# Cer 18:1;O2/15:0

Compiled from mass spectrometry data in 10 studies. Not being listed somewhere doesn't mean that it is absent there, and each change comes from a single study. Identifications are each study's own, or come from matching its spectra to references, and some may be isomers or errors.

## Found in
17CM98 cells (Canis lupus familiaris)  1 study
Angus cells (Canis lupus familiaris)  1 study
Bliley cells (Canis lupus familiaris)  1 study
C2 cells (Canis lupus familiaris)  1 study
CML6M cells (Canis lupus familiaris)  1 study
CMT12 cells (Canis lupus familiaris)  1 study
CMT27 cells (Canis lupus familiaris)  1 study
D17 cells (Canis lupus familiaris)  1 study
HMPOS cells (Canis lupus familiaris)  1 study
OS24 cells (Canis lupus familiaris)  1 study
OSA8 cells (Canis lupus familiaris)  1 study
STSA-1 cells (Canis lupus familiaris)  1 study
Tyler1 cells (Canis lupus familiaris)  1 study
Yamane cells (Canis lupus familiaris)  1 study
Jurkat cells (Homo sapiens)  1 study
activated T cell blasts (Homo sapiens)  1 study
feces (Mus musculus)  1 study
cecum (Mus musculus)  1 study
cecum (Mus musculus with Bacteroides thetaiotaomicron)  1 study
lung (Mus musculus)  1 study
lung (Mus musculus with Mycobacterium tuberculosis)  1 study
liver (Mus musculus)  1 study
liver tumor (Mus musculus)  1 study
mPDAC1 cells (Mus musculus)  1 study
pancreatic cancer cells (Mus musculus)  1 study
cerebral cortex (Mus musculus)  1 study
CD4+ T cells (Mus musculus)  1 study
feces (microbial community with Homo sapiens)  1 study

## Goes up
bacterial sphingomyelinase (3 h) vs untreated, in human T cell blasts activated in vitro from peripheral blood mononuclear cells with IL-2 and PHA: 2.1× (n=5)
bacterial sphingomyelinase (3 h) vs untreated, in human Jurkat T cells: 1.9× (n=5)

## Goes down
lipid-depleted vs lipid-replete serum, in RPMI, in KrasG12D; Trp53-null mouse pancreatic ductal adenocarcinoma cells (mPDAC1) cultured in RPMI-1640: 3.1× (n=3)
lipid-depleted vs lipid-replete serum, in TIFM, in KrasG12D; Trp53-null mouse pancreatic ductal adenocarcinoma cells (mPDAC1) cultured in TIFM: 1.7× (n=3)
lipid-depleted vs lipid-replete serum, in TIFM + arginine, in KrasG12D; Trp53-null mouse pancreatic ductal adenocarcinoma cells (mPDAC1) cultured in TIFM supplemented with 1.149 mM arginine: 1.9× (n=3)